## Kazn – Kazrin, Rattus norvegicus [Q5FWS6]

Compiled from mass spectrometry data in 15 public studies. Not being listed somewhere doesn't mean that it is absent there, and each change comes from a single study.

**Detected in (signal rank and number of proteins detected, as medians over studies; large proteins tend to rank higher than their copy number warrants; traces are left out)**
lateral septum [no. 1600 of 3800 (1 study)]
spinal cord [no. 2200 of 6200 (3 studies, 390 to 3700)]
medial prefrontal cortex [no. 2500 of 4500 (1 study)]
cortical neurons [no. 2900 of 4700 (1 study)]
brain [no. 3300 of 6100 (2 studies, 2500 to 4000)]
hippocampus [no. 4200 of 8000 (3 studies, 2300 to 4900)]
cerebellum molecular layer [no. 3300 of 5100 (1 study)]
frontal cortex [no. 3600 of 5800 (2 studies, 3200 to 4000)]
nucleus accumbens [no. 3700 of 5900 (2 studies, 2400 to 5000)]